Mus musculus F-box/LRR-repeat protein 3 (Fbxl3)

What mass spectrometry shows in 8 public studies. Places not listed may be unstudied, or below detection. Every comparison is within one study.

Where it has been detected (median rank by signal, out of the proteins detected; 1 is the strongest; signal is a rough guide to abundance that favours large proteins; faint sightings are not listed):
- podocytes  #4500 of 7400 (1 study)
- B cells  #4700 of 7500 (1 study)
- IMG microglial cells  #5500 of 8300 (1 study)
- primary neurons  #5800 of 9200 (1 study)

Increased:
- CD3/CD28 stimulation for 48 h vs not stimulated, Foxk1 knockout, in CD8+ T cells from wild-type mice: 2.3-fold (n=4)
- tirapazamine-resistant subline (kept in 5 µM tirapazamine) vs parental line, in mouse MH22a hepatoma cells: 1.5-fold (n=3)

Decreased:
- wild-type C. rodentium-attached cells (6 dpi) vs uninfected, in EpCAM+ colonic epithelial cells sorted from distal colon of C57BL/6 mice: 2.3-fold (n=3)
- CRM12 C. rodentium-attached cells (6 dpi) vs uninfected, in EpCAM+ colonic epithelial cells sorted from distal colon of C57BL/6 mice: 2.2-fold (n=3)
- 200 nM halofuginone (5 h) vs untreated, in eIF2α A/A cells, in mouse embryonic fibroblasts with non-phosphorylatable eIF2α (S51A, A/A): 1.4-fold (n=2)